TAF15 TAF15 RNA polymerase II, TATA box binding protein (TBP)-associated factor, 68kDa in Equus caballus [A0A9L0RGU2]

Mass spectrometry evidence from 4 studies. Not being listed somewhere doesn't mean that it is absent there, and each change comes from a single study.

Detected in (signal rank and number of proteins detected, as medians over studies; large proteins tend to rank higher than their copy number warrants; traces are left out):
endometrium	no. 260 of 2000 (1 study)
myofibroblasts	no. 1500 of 3200 (1 study)
left atrium	no. 2000 of 3800 (2 studies, 1200 to 2800)
right atrium	no. 2000 of 3900 (2 studies, 1000 to 3100)
left ventricle	no. 2100 of 3600 (2 studies, 1100 to 3200)
right ventricle	no. 3000 of 4600 (1 study)